## Actin-related protein 2/3 complex subunit (CTHT_0054040), Chaetomium thermophilum [G0SBL8]

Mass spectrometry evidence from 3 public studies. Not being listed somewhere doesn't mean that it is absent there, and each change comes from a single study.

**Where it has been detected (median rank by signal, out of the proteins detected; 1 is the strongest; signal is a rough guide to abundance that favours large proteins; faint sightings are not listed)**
* mycelium — no. 650 of 3700 (1 study)
* cultured cells — no. 1400 of 5000 (1 study)

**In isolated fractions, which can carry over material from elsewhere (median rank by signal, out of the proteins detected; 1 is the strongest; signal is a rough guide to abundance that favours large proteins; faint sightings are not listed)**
* cultured cells, high-molecular-weight SEC fractions — no. 490 of 3000 (1 study)